== SusD homolog (BT_3984) in Bacteroides thetaiotaomicron ==

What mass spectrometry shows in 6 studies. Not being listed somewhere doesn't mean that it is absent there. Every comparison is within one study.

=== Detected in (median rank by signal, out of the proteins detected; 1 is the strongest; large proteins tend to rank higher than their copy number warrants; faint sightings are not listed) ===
- cultured cells | rank 840 of 2000 (3 studies, 750 to 1400)
- cultured cells (Bacteroides thetaiotaomicron with Agathobacter rectalis) | rank 1000 of 2000 (1 study)

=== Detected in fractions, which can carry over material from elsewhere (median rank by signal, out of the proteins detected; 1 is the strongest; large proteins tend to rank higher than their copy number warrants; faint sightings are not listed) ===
- cultured cells, outer membrane vesicles | rank 85 of 760 (1 study)
- cultured cells, membranes | rank 290 of 3200 (1 study)

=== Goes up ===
- Bacteroides thetaiotaomicron VPI-5482 cultures in minimal medium | egg-white protein vs glucose as sole carbon source | quantified only in Egg white (n=3)
- Bacteroides thetaiotaomicron VPI-5482 cultures in minimal medium | mucin vs glucose as sole carbon source | quantified only in Mucin (n=3)
- Bacteroides thetaiotaomicron VPI-5482 cultures in minimal medium | soy protein vs glucose as sole carbon source | quantified only in Soy protein (n=3)
- Bacteroides thetaiotaomicron VPI-5482 cultures in minimal medium | yeast protein vs glucose as sole carbon source | quantified only in Yeast protein (n=3)
- Bacteroides thetaiotaomicron VPI-5482 cultures in minimal medium | egg-white protein vs yeast protein as sole carbon source | 4.2-fold (n=4)
- Bacteroides thetaiotaomicron grown anaerobically in mGAM medium | co-culture with Agathobacter rectalis vs mono-culture | 1.8-fold (n=4)

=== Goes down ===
- outer membrane vesicles from cultures of Bacteroides thetaiotaomicron VPI-5482 | glucose-6-phosphate dehydrogenase (BT1221) deletion vs wild type | 3.6-fold (n=5)
- whole cells of Bacteroides thetaiotaomicron VPI-5482 | rokA (glucokinase) deletion vs wild type | 1.5-fold (n=5)